Proteins of post-mortem human hippocampus from Alzheimer's disease and non-demented donors (rows 1–418 of 4189)

Frozen hippocampi were obtained from a brain bank, from donors who had Alzheimer's disease and from donors without dementia. The hippocampus is among the first brain regions affected in Alzheimer's disease. Proteins were extracted from the whole tissue and the two groups are combined here.

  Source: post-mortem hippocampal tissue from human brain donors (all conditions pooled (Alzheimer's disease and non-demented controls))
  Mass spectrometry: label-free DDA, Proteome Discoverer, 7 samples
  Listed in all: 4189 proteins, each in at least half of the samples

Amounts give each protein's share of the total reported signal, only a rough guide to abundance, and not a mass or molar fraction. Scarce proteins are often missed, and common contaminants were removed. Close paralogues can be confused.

1. Glial fibrillary acidic protein (GFAP) [5.9%]
2. Myelin basic protein (MBP) [5.2%]
3. Tubulin beta-4B chain (TUBB4B) [3.5%]
4. Actin, cytoplasmic 2 (ACTG1) [2.6%]
5. Tubulin alpha-1A chain (TUBA1A) [2.4%]
6. Hemoglobin subunit beta (HBB) [2.1%]
7. Hemoglobin subunit alpha (HBA1) [1.9%]
8. Dihydropyrimidinase-related protein 2 (DPYSL2) [1.7%]
9. Myelin proteolipid protein (PLP1) [1.6%]
10. 2',3'-cyclic-nucleotide 3'-phosphodiesterase (CNP) [1.5%]
11. Glyceraldehyde-3-phosphate dehydrogenase (GAPDH) [1.3%]
12. Spectrin alpha chain, non-erythrocytic 1 (SPTAN1) [1.3%]
13. Brain acid soluble protein 1 (BASP1) [1.1%]
14. Tubulin beta-2A chain (TUBB2A) [1%]
15. Creatine kinase B-type (CKB) [0.87%]
16. Sodium/potassium-transporting ATPase subunit alpha-3 (ATP1A3) [0.84%]
17. Spectrin beta chain, non-erythrocytic 1 (SPTBN1) [0.83%]
18. Alpha-enolase (ENO1) [0.82%]
19. Pyruvate kinase PKM (PKM) [0.69%]
20. Microtubule-associated protein 1B (MAP1B) [0.66%]
21. Neurofilament light polypeptide (NEFL) [0.6%]
22. Heat shock cognate 71 kDa protein (HSPA8) [0.59%]
23. Synapsin-1 (SYN1) [0.59%]
24. ATP synthase F(1) complex subunit beta, mitochondrial (ATP5F1B) [0.58%]
25. Albumin (ALB) [0.58%]
26. Plectin (PLEC) [0.58%]
27. Ubiquitin carboxyl-terminal hydrolase isozyme L1 (UCHL1) [0.55%]
28. ATP synthase F(1) complex subunit alpha, mitochondrial (ATP5F1A) [0.55%]
29. Fructose-bisphosphate aldolase A (ALDOA) [0.55%]
30. Peptidyl-prolyl cis-trans isomerase A (PPIA) [0.54%]
31. Fructose-bisphosphate aldolase C (ALDOC) [0.54%]
32. Neurofilament medium polypeptide (NEFM) [0.52%]
33. 14-3-3 protein zeta/delta (YWHAZ) [0.5%]
34. Versican core protein (VCAN) [0.49%]
35. Microtubule-associated protein 2 (MAP2) [0.47%]
36. Malate dehydrogenase, mitochondrial (MDH2) [0.44%]
37. Triosephosphate isomerase (TPI1) [0.44%]
38. Sodium/potassium-transporting ATPase subunit beta-1 (ATP1B1) [0.43%]
39. Gamma-enolase (ENO2) [0.42%]
40. Guanine nucleotide-binding protein G(o) subunit alpha (GNAO1) [0.42%]
41. Synaptosomal-associated protein 25 (SNAP25) [0.39%]
42. Syntaxin-binding protein 1 (STXBP1) [0.39%]
43. Phosphoglycerate kinase 1 (PGK1) [0.39%]
44. Phosphatidylethanolamine-binding protein 1 (PEBP1) [0.38%]
45. Microtubule-associated protein tau (MAPT) [0.38%]
46. Clathrin heavy chain 1 (CLTC) [0.38%]
47. Aconitate hydratase, mitochondrial (ACO2) [0.36%]
48. L-lactate dehydrogenase B chain (LDHB) [0.35%]
49. Tubulin beta-4A chain (TUBB4A) [0.35%]
50. Ubiquitin-ribosomal protein eS31 fusion protein (RPS27A) [0.34%]
51. Heat shock protein HSP 90-alpha (HSP90AA1) [0.33%]
52. Peroxiredoxin-1 (PRDX1) [0.33%]
53. Glutamate dehydrogenase 1, mitochondrial (GLUD1) [0.33%]
54. Vimentin (VIM) [0.31%]
55. Microtubule-associated protein 1A (MAP1A) [0.3%]
56. Phosphoglycerate mutase 1 (PGAM1) [0.3%]
57. Tubulin alpha-4A chain (TUBA4A) [0.3%]
58. Neuromodulin (GAP43) [0.3%]
59. Superoxide dismutase [Cu-Zn] (SOD1) [0.29%]
60. Vesicle-fusing ATPase (NSF) [0.29%]
61. Histone H2A type 2-A (H2AC18) [0.28%]
62. Guanine nucleotide-binding protein G(I)/G(S)/G(T) subunit beta-1 (GNB1) [0.28%]
63. Rab GDP dissociation inhibitor alpha (GDI1) [0.28%]
64. Alpha-crystallin B chain (CRYAB) [0.28%]
65. Calcium/calmodulin-dependent protein kinase type II subunit alpha (CAMK2A) [0.27%]
66. Malate dehydrogenase, cytoplasmic (MDH1) [0.27%]
67. Neural cell adhesion molecule 1 (NCAM1) [0.27%]
68. Neuroblast differentiation-associated protein AHNAK (AHNAK) [0.26%]
69. Cytoplasmic dynein 1 heavy chain 1 (DYNC1H1) [0.24%]
70. Histone H4 (H4C1) [0.24%]
71. 60 kDa heat shock protein, mitochondrial (HSPD1) [0.23%]
72. Dynamin-1 (DNM1) [0.23%]
73. Hexokinase-1 (HK1) [0.23%]
74. Contactin-1 (CNTN1) [0.23%]
75. Ankyrin-2 (ANK2) [0.23%]
76. Alpha-internexin (INA) [0.22%]
77. 14-3-3 protein epsilon (YWHAE) [0.21%]
78. Ferritin heavy chain (FTH1) [0.21%]
79. Tenascin-R (TNR) [0.2%]
80. Histone H1.3 (H1-3) [0.2%]
81. Aspartate aminotransferase, cytoplasmic (GOT1) [0.19%]
82. Histone H2B type 1-K (H2BC12) [0.19%]
83. Non-selective voltage-gated ion channel VDAC1 (VDAC1) [0.19%]
84. Tropomyosin alpha-3 chain (TPM3) [0.19%]
85. Myelin-oligodendrocyte glycoprotein (MOG) [0.19%]
86. Elongation factor 1-alpha 1 (EEF1A1) [0.18%]
87. Carbonyl reductase [NADPH] 1 (CBR1) [0.18%]
88. Tubulin beta-3 chain (TUBB3) [0.18%]
89. Gelsolin (GSN) [0.18%]
90. Septin-7 (SEPTIN7) [0.18%]
91. Cofilin-1 (CFL1) [0.18%]
92. Septin-2 (SEPTIN2) [0.18%]
93. Parkinson disease protein 7 (PARK7) [0.17%]
94. Peroxiredoxin-2 (PRDX2) [0.17%]
95. V-type proton ATPase subunit B, brain isoform (ATP6V1B2) [0.17%]
96. Sodium/potassium-transporting ATPase subunit alpha-1 (ATP1A1) [0.17%]
97. Glucose-6-phosphate isomerase (GPI) [0.17%]
98. 14-3-3 protein gamma (YWHAG) [0.17%]
99. Heat shock 70 kDa protein 1B (HSPA1B) [0.16%]
100. Dihydropyrimidinase-related protein 1 (CRMP1) [0.16%]
101. Synapsin-2 (SYN2) [0.16%]
102. Band 4.1-like protein 3 (EPB41L3) [0.16%]
103. Sodium/potassium-transporting ATPase subunit alpha-2 (ATP1A2) [0.16%]
104. V-type proton ATPase catalytic subunit A (ATP6V1A) [0.16%]
105. Creatine kinase U-type, mitochondrial (CKMT1A) [0.15%]
106. Dihydropteridine reductase (QDPR) [0.15%]
107. Transketolase (TKT) [0.15%]
108. Tubulin polymerization-promoting protein (TPPP) [0.15%]
109. ADP/ATP translocase 3 (SLC25A6) [0.15%]
110. Neuronal membrane glycoprotein M6-a (GPM6A) [0.14%]
111. Neurofascin (NFASC) [0.14%]
112. Mitogen-activated protein kinase 1 (MAPK1) [0.13%]
113. Tubulin beta chain (TUBB) [0.13%]
114. Brevican core protein (BCAN) [0.13%]
115. Leukocyte surface antigen CD47 (CD47) [0.13%]
116. Microtubule-associated protein 6 (MAP6) [0.13%]
117. Dihydropyrimidinase-related protein 3 (DPYSL3) [0.12%]
118. Alpha-adducin (ADD1) [0.12%]
119. Protein bassoon (BSN) [0.12%]
120. Ferritin light chain (FTL) [0.12%]
121. Excitatory amino acid transporter 2 (SLC1A2) [0.12%]
122. Peroxiredoxin-6 (PRDX6) [0.12%]
123. Ubiquitin-like modifier-activating enzyme 1 (UBA1) [0.12%]
124. Galectin-1 (LGALS1) [0.12%]
125. Tyrosine-protein phosphatase non-receptor type substrate 1 (SIRPA) [0.12%]
126. Filamin-A (FLNA) [0.12%]
127. Aldehyde dehydrogenase, mitochondrial (ALDH2) [0.11%]
128. Aspartate aminotransferase, mitochondrial (GOT2) [0.11%]
129. Protein phosphatase 3 catalytic subunit alpha (PPP3CA) [0.11%]
130. Ras-related C3 botulinum toxin substrate 1 (RAC1) [0.11%]
131. 10 kDa heat shock protein, mitochondrial (HSPE1) [0.11%]
132. CD9 antigen (CD9) [0.11%]
133. Transitional endoplasmic reticulum ATPase (VCP) [0.11%]
134. Annexin A6 (ANXA6) [0.11%]
135. Protein kinase C and casein kinase substrate in neurons protein 1 (PACSIN1) [0.11%]
136. Stress-70 protein, mitochondrial (HSPA9) [0.11%]
137. D-3-phosphoglycerate dehydrogenase (PHGDH) [0.11%]
138. Alpha-synuclein (SNCA) [0.1%]
139. Puromycin-sensitive aminopeptidase (NPEPPS) [0.1%]
140. Cysteine and glycine-rich protein 1 (CSRP1) [0.1%]
141. Endoplasmic reticulum chaperone BiP (HSPA5) [0.1%]
142. Plasma membrane calcium-transporting ATPase 1 (ATP2B1) [0.1%]
143. Syntaxin-1B (STX1B) [0.1%]
144. 14-3-3 protein eta (YWHAH) [0.1%]
145. Citrate synthase, mitochondrial (CS) [0.099%]
146. Haptoglobin (HP) [0.098%]
147. Non-selective voltage-gated ion channel VDAC2 (VDAC2) [0.098%]
148. Cytochrome b-c1 complex subunit 1, mitochondrial (UQCRC1) [0.098%]
149. Histone H3.3 (H3-3A) [0.097%]
150. Adenosine 5'-monophosphoramidase HINT1 (HINT1) [0.097%]
151. Ras-related protein Rab-3A (RAB3A) [0.096%]
152. N(G),N(G)-dimethylarginine dimethylaminohydrolase 1 (DDAH1) [0.092%]
153. AP-2 complex subunit alpha-1 (AP2A1) [0.091%]
154. Cathepsin D (CTSD) [0.091%]
155. Neurocan core protein (NCAN) [0.09%]
156. Neurofilament heavy polypeptide (NEFH) [0.09%]
157. Myosin-9 (MYH9) [0.09%]
158. ATP-dependent 6-phosphofructokinase, platelet type (PFKP) [0.09%]
159. Carbonic anhydrase 2 (CA2) [0.089%]
160. Protein-L-isoaspartate(D-aspartate) O-methyltransferase (PCMT1) [0.089%]
161. Reticulon-4 (RTN4) [0.087%]
162. Methylmalonate-semialdehyde/malonate-semialdehyde dehydrogenase [acylating], mitochondrial (ALDH6A1) [0.087%]
163. V-type proton ATPase 116 kDa subunit a 1 (ATP6V0A1) [0.086%]
164. Solute carrier family 25 member 3 (SLC25A3) [0.086%]
165. Synaptophysin (SYP) [0.085%]
166. Cytochrome c (CYCS) [0.085%]
167. ATP synthase peripheral stalk subunit d, mitochondrial (ATP5PD) [0.083%]
168. Protein disulfide-isomerase A3 (PDIA3) [0.083%]
169. Heat shock protein beta-1 (HSPB1) [0.083%]
170. Protein kinase C gamma type (PRKCG) [0.083%]
171. Myosin-10 (MYH10) [0.082%]
172. Cytochrome c oxidase subunit 4 isoform 1, mitochondrial (COX4I1) [0.082%]
173. Heat shock protein HSP 90-beta (HSP90AB1) [0.082%]
174. Glycogen phosphorylase, brain form (PYGB) [0.081%]
175. NAD-dependent protein deacetylase sirtuin-2 (SIRT2) [0.081%]
176. Secernin-1 (SCRN1) [0.081%]
177. Myc box-dependent-interacting protein 1 (BIN1) [0.079%]
178. Immunoglobulin superfamily member 8 (IGSF8) [0.078%]
179. 14-3-3 protein theta (YWHAQ) [0.077%]
180. Vesicle-associated membrane protein 2 (VAMP2) [0.077%]
181. Actin, alpha cardiac muscle 1 (ACTC1) [0.077%]
182. Stathmin (STMN1) [0.076%]
183. Myristoylated alanine-rich C-kinase substrate (MARCKS) [0.076%]
184. ATP synthase peripheral stalk subunit OSCP, mitochondrial (ATP5PO) [0.076%]
185. Amphiphysin (AMPH) [0.076%]
186. AP-2 complex subunit beta (AP2B1) [0.076%]
187. Beta-synuclein (SNCB) [0.075%]
188. Septin-11 (SEPTIN11) [0.075%]
189. Glutamine synthetase (GLUL) [0.075%]
190. Calcium/calmodulin-dependent protein kinase type II subunit beta (CAMK2B) [0.075%]
191. Aquaporin-4 (AQP4) [0.074%]
192. Cytochrome b-c1 complex subunit 2, mitochondrial (UQCRC2) [0.074%]
193. Heat shock 70 kDa protein 12A (HSPA12A) [0.074%]
194. Isocitrate dehydrogenase [NADP], mitochondrial (IDH2) [0.074%]
195. Protein NDRG2 (NDRG2) [0.074%]
196. L-lactate dehydrogenase A chain (LDHA) [0.074%]
197. Neuronal cell adhesion molecule (NRCAM) [0.073%]
198. Peroxiredoxin-5, mitochondrial (PRDX5) [0.072%]
199. Phosphoserine aminotransferase (PSAT1) [0.072%]
200. Alpha-aminoadipic semialdehyde dehydrogenase (ALDH7A1) [0.072%]
201. CDGSH iron-sulfur domain-containing protein 1 (CISD1) [0.072%]
202. Thy-1 membrane glycoprotein (THY1) [0.072%]
203. Cytosolic non-specific dipeptidase (CNDP2) [0.071%]
204. Alpha-centractin (ACTR1A) [0.07%]
205. Alpha-actinin-1 (ACTN1) [0.069%]
206. NADH-ubiquinone oxidoreductase 75 kDa subunit, mitochondrial (NDUFS1) [0.068%]
207. Endophilin-A1 (SH3GL2) [0.068%]
208. Spectrin beta chain, non-erythrocytic 2 (SPTBN2) [0.068%]
209. Serotransferrin (TF) [0.068%]
210. Hyaluronan and proteoglycan link protein 2 (HAPLN2) [0.067%]
211. Cytochrome c oxidase subunit 5B, mitochondrial (COX5B) [0.067%]
212. Synaptojanin-1 (SYNJ1) [0.066%]
213. Macrophage migration inhibitory factor (MIF) [0.066%]
214. Beta-soluble NSF attachment protein (NAPB) [0.066%]
215. Intercellular adhesion molecule 5 (ICAM5) [0.065%]
216. Fatty acid synthase (FASN) [0.065%]
217. Glutathione S-transferase P (GSTP1) [0.065%]
218. A-kinase anchor protein 12 (AKAP12) [0.065%]
219. Guanine nucleotide-binding protein G(I)/G(S)/G(T) subunit beta-2 (GNB2) [0.065%]
220. Serine/threonine-protein phosphatase 2A 65 kDa regulatory subunit A alpha isoform (PPP2R1A) [0.064%]
221. Nucleoside diphosphate kinase B (NME2) [0.064%]
222. Heat shock 70 kDa protein 4 (HSPA4) [0.064%]
223. Tropomyosin alpha-1 chain (TPM1) [0.064%]
224. Na(+)/H(+) exchange regulatory cofactor NHE-RF1 (NHERF1) [0.063%]
225. Cell adhesion molecule 3 (CADM3) [0.063%]
226. Acyl-CoA-binding protein (DBI) [0.063%]
227. Glutaminase kidney isoform, mitochondrial (GLS) [0.062%]
228. Heterogeneous nuclear ribonucleoproteins A2/B1 (HNRNPA2B1) [0.062%]
229. Hemoglobin subunit delta (HBD) [0.062%]
230. Dihydrolipoyl dehydrogenase, mitochondrial (DLD) [0.062%]
231. Synaptotagmin-1 (SYT1) [0.062%]
232. Heat shock protein 105 kDa (HSPH1) [0.062%]
233. Acetyl-CoA acetyltransferase, mitochondrial (ACAT1) [0.061%]
234. Stress-induced-phosphoprotein 1 (STIP1) [0.061%]
235. Heat shock-related 70 kDa protein 2 (HSPA2) [0.06%]
236. Complexin-2 (CPLX2) [0.06%]
237. Gap junction alpha-1 protein (GJA1) [0.06%]
238. Visinin-like protein 1 (VSNL1) [0.06%]
239. 14-3-3 protein beta/alpha (YWHAB) [0.059%]
240. Moesin (MSN) [0.058%]
241. Contactin-associated protein 1 (CNTNAP1) [0.058%]
242. MICOS complex subunit MIC60 (IMMT) [0.058%]
243. Septin-8 (SEPTIN8) [0.057%]
244. Plasma membrane calcium-transporting ATPase 4 (ATP2B4) [0.056%]
245. ATP-dependent 6-phosphofructokinase, muscle type (PFKM) [0.056%]
246. Mitochondrial glutamate carrier 1 (SLC25A22) [0.056%]
247. Sodium/potassium-transporting ATPase subunit beta-2 (ATP1B2) [0.056%]
248. Calnexin (CANX) [0.055%]
249. Annexin A5 (ANXA5) [0.055%]
250. Fascin (FSCN1) [0.055%]
251. Pyruvate dehydrogenase E1 component subunit beta, mitochondrial (PDHB) [0.055%]
252. Limbic system-associated membrane protein (LSAMP) [0.055%]
253. T-complex protein 1 subunit gamma (CCT3) [0.055%]
254. AP-2 complex subunit mu (AP2M1) [0.054%]
255. NAD(P) transhydrogenase, mitochondrial (NNT) [0.054%]
256. Ketimine reductase mu-crystallin (CRYM) [0.054%]
257. Cytochrome c oxidase subunit 6B1 (COX6B1) [0.054%]
258. Breast carcinoma-amplified sequence 1 (BCAS1) [0.053%]
259. Myelin-associated glycoprotein (MAG) [0.053%]
260. Prosaposin (PSAP) [0.053%]
261. Elongation factor Tu, mitochondrial (TUFM) [0.053%]
262. F-actin-capping protein subunit beta (CAPZB) [0.053%]
263. Microtubule-associated protein 4 (MAP4) [0.052%]
264. Dihydropyrimidinase-related protein 5 (DPYSL5) [0.052%]
265. 4-trimethylaminobutyraldehyde dehydrogenase (ALDH9A1) [0.052%]
266. Talin-2 (TLN2) [0.052%]
267. Paralemmin-1 (PALM) [0.052%]
268. S-adenosylhomocysteine hydrolase-like protein 1 (AHCYL1) [0.051%]
269. Carbonic anhydrase 1 (CA1) [0.051%]
270. Synaptic vesicle glycoprotein 2A (SV2A) [0.051%]
271. Vesicular glutamate transporter 1 (SLC17A7) [0.051%]
272. Sorcin (SRI) [0.051%]
273. Hepatic and glial cell adhesion molecule (HEPACAM) [0.05%]
274. Band 4.1-like protein 1 (EPB41L1) [0.05%]
275. Amine oxidase [flavin-containing] B (MAOB) [0.05%]
276. Beta-adducin (ADD2) [0.05%]
277. Clusterin (CLU) [0.05%]
278. Protein piccolo (PCLO) [0.05%]
279. Kelch repeat and BTB domain-containing protein 11 (KBTBD11) [0.049%]
280. Neurochondrin (NCDN) [0.049%]
281. Gamma-synuclein (SNCG) [0.049%]
282. Neuroplastin (NPTN) [0.049%]
283. Ras/Rap GTPase-activating protein SynGAP (SYNGAP1) [0.048%]
284. Succinate dehydrogenase [ubiquinone] flavoprotein subunit, mitochondrial (SDHA) [0.048%]
285. V-type proton ATPase subunit E 1 (ATP6V1E1) [0.047%]
286. Prelamin-A/C (LMNA) [0.047%]
287. Cytosolic acyl coenzyme A thioester hydrolase (ACOT7) [0.047%]
288. Succinyl-CoA:3-ketoacid coenzyme A transferase 1, mitochondrial (OXCT1) [0.047%]
289. Isocitrate dehydrogenase [NAD] subunit alpha, mitochondrial (IDH3A) [0.047%]
290. Receptor-type tyrosine-protein phosphatase zeta (PTPRZ1) [0.047%]
291. Delta-1-pyrroline-5-carboxylate dehydrogenase, mitochondrial (ALDH4A1) [0.047%]
292. Transaldolase (TALDO1) [0.047%]
293. Dynamin-1-like protein (DNM1L) [0.046%]
294. Profilin-2 (PFN2) [0.046%]
295. Clathrin light chain B (CLTB) [0.046%]
296. Band 4.1-like protein 2 (EPB41L2) [0.046%]
297. Tenascin (TNC) [0.046%]
298. Gamma-adducin (ADD3) [0.046%]
299. Thioredoxin-dependent peroxide reductase, mitochondrial (PRDX3) [0.046%]
300. V-type proton ATPase subunit G 2 (ATP6V1G2) [0.046%]
301. Copine-6 (CPNE6) [0.045%]
302. Protein kinase C alpha type (PRKCA) [0.045%]
303. S-formylglutathione hydrolase (ESD) [0.045%]
304. Tropomodulin-2 (TMOD2) [0.045%]
305. Rho GDP-dissociation inhibitor 1 (ARHGDIA) [0.045%]
306. Cysteine-rich protein 2 (CRIP2) [0.045%]
307. Gamma-soluble NSF attachment protein (NAPG) [0.044%]
308. Tubulin polymerization-promoting protein family member 3 (TPPP3) [0.044%]
309. Cell division control protein 42 homolog (CDC42) [0.044%]
310. Ribonuclease inhibitor (RNH1) [0.044%]
311. Opioid-binding protein/cell adhesion molecule (OPCML) [0.044%]
312. Fumarate hydratase, mitochondrial (FH) [0.044%]
313. Disks large homolog 4 (DLG4) [0.043%]
314. Transgelin-3 (TAGLN3) [0.043%]
315. Reticulon-1 (RTN1) [0.043%]
316. Elongation factor 2 (EEF2) [0.043%]
317. Amino acid transporter heavy chain SLC3A2 (SLC3A2) [0.043%]
318. Cytochrome c oxidase subunit 6C (COX6C) [0.043%]
319. Dynactin subunit 1 (DCTN1) [0.043%]
320. Cytochrome b-c1 complex subunit 7 (UQCRB) [0.043%]
321. Unconventional myosin-Va (MYO5A) [0.043%]
322. Electrogenic aspartate/glutamate antiporter SLC25A12, mitochondrial (SLC25A12) [0.043%]
323. Cell adhesion molecule 2 (CADM2) [0.043%]
324. NADH dehydrogenase [ubiquinone] flavoprotein 1, mitochondrial (NDUFV1) [0.042%]
325. Cytochrome c1, heme protein, mitochondrial (CYC1) [0.042%]
326. WD repeat-containing protein 1 (WDR1) [0.042%]
327. Excitatory amino acid transporter 1 (SLC1A3) [0.042%]
328. Methanethiol oxidase (SELENBP1) [0.042%]
329. Guanine nucleotide-binding protein G(i) subunit alpha-2 (GNAI2) [0.042%]
330. Non-selective voltage-gated ion channel VDAC3 (VDAC3) [0.041%]
331. Prohibitin 1 (PHB1) [0.041%]
332. Dynactin subunit 2 (DCTN2) [0.041%]
333. Endoplasmin (HSP90B1) [0.041%]
334. Fatty acid-binding protein 5 (FABP5) [0.04%]
335. Lactoylglutathione lyase (GLO1) [0.04%]
336. Glutamine amidotransferase-like class 1 domain-containing protein 3B, mitochondrial (GATD3B) [0.04%]
337. T-complex protein 1 subunit theta (CCT8) [0.04%]
338. Sideroflexin-3 (SFXN3) [0.04%]
339. Cytosolic 10-formyltetrahydrofolate dehydrogenase (ALDH1L1) [0.04%]
340. Transforming protein RhoA (RHOA) [0.04%]
341. T-complex protein 1 subunit zeta (CCT6A) [0.04%]
342. Dynamin-like GTPase OPA1, mitochondrial (OPA1) [0.04%]
343. Superoxide dismutase [Mn], mitochondrial (SOD2) [0.04%]
344. Septin-5 (SEPTIN5) [0.04%]
345. Trifunctional enzyme subunit alpha, mitochondrial (HADHA) [0.04%]
346. Reticulon-3 (RTN3) [0.04%]
347. Succinate-semialdehyde dehydrogenase, mitochondrial (ALDH5A1) [0.039%]
348. Cystatin-B (CSTB) [0.039%]
349. 6-phosphogluconate dehydrogenase, decarboxylating (PGD) [0.039%]
350. Myelin-associated oligodendrocyte basic protein (MOBP) [0.039%]
351. Dual specificity mitogen-activated protein kinase kinase 1 (MAP2K1) [0.039%]
352. Basement membrane-specific heparan sulfate proteoglycan core protein (HSPG2) [0.039%]
353. C-1-tetrahydrofolate synthase, cytoplasmic (MTHFD1) [0.039%]
354. Sideroflexin-1 (SFXN1) [0.039%]
355. ATP synthase F(1) complex subunit gamma, mitochondrial (ATP5F1C) [0.039%]
356. Alpha-actinin-4 (ACTN4) [0.039%]
357. Eukaryotic initiation factor 4A-II (EIF4A2) [0.039%]
358. PH and SEC7 domain-containing protein 3 (PSD3) [0.038%]
359. Immunoglobulin heavy constant alpha 1 (IGHA1) [0.038%]
360. 4-aminobutyrate aminotransferase, mitochondrial (ABAT) [0.038%]
361. Succinate--CoA ligase [ADP-forming] subunit beta, mitochondrial (SUCLA2) [0.038%]
362. CaM kinase-like vesicle-associated protein (CAMKV) [0.038%]
363. Neuronal membrane glycoprotein M6-b (GPM6B) [0.038%]
364. Heterogeneous nuclear ribonucleoprotein K (HNRNPK) [0.038%]
365. Glutathione S-transferase LANCL1 (LANCL1) [0.038%]
366. Histone H2A type 1-C (H2AC6) [0.037%]
367. GTP-binding nuclear protein Ran (RAN) [0.037%]
368. Adenylyl cyclase-associated protein 1 (CAP1) [0.037%]
369. Annexin A2 (ANXA2) [0.037%]
370. Cullin-associated NEDD8-dissociated protein 1 (CAND1) [0.037%]
371. Adenylate kinase isoenzyme 1 (AK1) [0.037%]
372. Synaptic vesicle membrane protein VAT-1 homolog (VAT1) [0.037%]
373. Glycerol-3-phosphate dehydrogenase, mitochondrial (GPD2) [0.037%]
374. Heterogeneous nuclear ribonucleoprotein U (HNRNPU) [0.036%]
375. Rab GDP dissociation inhibitor beta (GDI2) [0.036%]
376. Guanine deaminase (GDA) [0.036%]
377. Cytochrome c oxidase subunit 5A, mitochondrial (COX5A) [0.036%]
378. 2-oxoglutarate dehydrogenase complex component E1 (OGDH) [0.036%]
379. Membrane-associated progesterone receptor component 1 (PGRMC1) [0.036%]
380. Catenin beta-1 (CTNNB1) [0.036%]
381. Drebrin (DBN1) [0.036%]
382. EH domain-containing protein 3 (EHD3) [0.036%]
383. Apolipoprotein D (APOD) [0.036%]
384. Lymphocyte antigen 6H (LY6H) [0.036%]
385. Hsc70-interacting protein (ST13) [0.036%]
386. AP-2 complex subunit alpha-2 (AP2A2) [0.035%]
387. Neuronal-specific septin-3 (SEPTIN3) [0.035%]
388. Coronin-1A (CORO1A) [0.035%]
389. Ubiquitin carboxyl-terminal hydrolase 5 (USP5) [0.035%]
390. Elongation factor 1-alpha 2 (EEF1A2) [0.035%]
391. Electron transfer flavoprotein subunit beta (ETFB) [0.035%]
392. Clathrin coat assembly protein AP180 (SNAP91) [0.034%]
393. Fibrinogen alpha chain (FGA) [0.034%]
394. Synaptopodin (SYNPO) [0.034%]
395. T-complex protein 1 subunit alpha (TCP1) [0.034%]
396. Mitochondrial import receptor subunit TOM70 (TOMM70) [0.034%]
397. Actin-related protein 3 (ACTR3) [0.034%]
398. Trifunctional enzyme subunit beta, mitochondrial (HADHB) [0.034%]
399. Septin-9 (SEPTIN9) [0.034%]
400. Talin-1 (TLN1) [0.034%]
401. Immunoglobulin heavy constant gamma 1 (IGHG1) [0.034%]
402. Calreticulin (CALR) [0.034%]
403. Voltage-dependent calcium channel subunit alpha-2/delta-1 (CACNA2D1) [0.034%]
404. Fibrinogen beta chain (FGB) [0.033%]
405. Glyoxylate reductase/hydroxypyruvate reductase (GRHPR) [0.033%]
406. Serine/threonine-protein kinase PAK 1 (PAK1) [0.033%]
407. Alanine--tRNA ligase, cytoplasmic (AARS1) [0.033%]
408. Ankyrin-3 (ANK3) [0.033%]
409. T-complex protein 1 subunit delta (CCT4) [0.033%]
410. Glutathione S-transferase Mu 3 (GSTM3) [0.033%]
411. Syntaxin-1A (STX1A) [0.033%]
412. Cell cycle exit and neuronal differentiation protein 1 (CEND1) [0.033%]
413. Pyruvate dehydrogenase E1 component subunit alpha, somatic form, mitochondrial (PDHA1) [0.033%]
414. Enoyl-CoA hydratase, mitochondrial (ECHS1) [0.033%]
415. Thioredoxin (TXN) [0.033%]
416. Basigin (BSG) [0.033%]
417. Mitogen-activated protein kinase 3 (MAPK3) [0.032%]
418. Prohibitin-2 (PHB2) [0.032%]

GFAP and the myelin proteins MBP, PLP1 and CNP rank near the top, alongside tubulins, neurofilaments and synaptic proteins such as synapsin-1 and SNAP25. This reflects a mix of astrocytes, myelinated white matter and neurons, and reactive astrocytes in diseased tissue may add to the GFAP signal. Haemoglobin and albumin come from blood left in the post-mortem tissue.